# Gallus gallus DHCR7 (Uncharacterized protein)

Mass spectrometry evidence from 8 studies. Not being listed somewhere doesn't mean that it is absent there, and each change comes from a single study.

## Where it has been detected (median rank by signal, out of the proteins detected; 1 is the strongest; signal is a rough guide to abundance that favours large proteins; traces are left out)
• chondrogenic micromass culture [#1200 of 5900 (1 study)]
• liver [#1500 of 5300 (1 study)]
• embryonic fibroblasts [#980 of 2300 (1 study)]
• brain [#1800 of 6300 (1 study)]
• DT40 cells [#2000 of 5100 (2 studies, 1600 to 2400)]
• midbrain [#2400 of 5800 (1 study)]

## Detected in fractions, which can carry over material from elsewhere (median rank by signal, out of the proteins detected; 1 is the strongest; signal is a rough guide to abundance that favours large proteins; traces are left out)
• DT40 cells, chromatin [#1500 of 5700 (1 study)]

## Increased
• day 6 vs day 1 of chondrogenic culture — chondrogenic micromass cultures from chicken embryonic limb bud chondroprogenitor cells — 1.5× (n=3)

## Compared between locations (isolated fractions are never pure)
• migrasomes (trypsin) vs cell body — Gallus gallus embryo cells — 1.6× higher (n=2)